# Xenopus tropicalis psma4 Proteasome subunit alpha type

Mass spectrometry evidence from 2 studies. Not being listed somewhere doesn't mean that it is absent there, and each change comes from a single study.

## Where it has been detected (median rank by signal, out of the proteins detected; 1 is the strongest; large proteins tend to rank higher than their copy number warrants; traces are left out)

* toe tip [#410 of 2300 (1 study)]
* embryo [#430 of 1900 (1 study)]
* toe tip with claw [#590 of 2100 (1 study)]
* back skin [#790 of 2100 (1 study)]

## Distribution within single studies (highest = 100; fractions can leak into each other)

* toe tip 100, toe tip with claw 74, back skin 36

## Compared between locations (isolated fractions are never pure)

* Xenopus tropicalis | clawless outer toe tips vs back skin | 2.6x higher (n=3)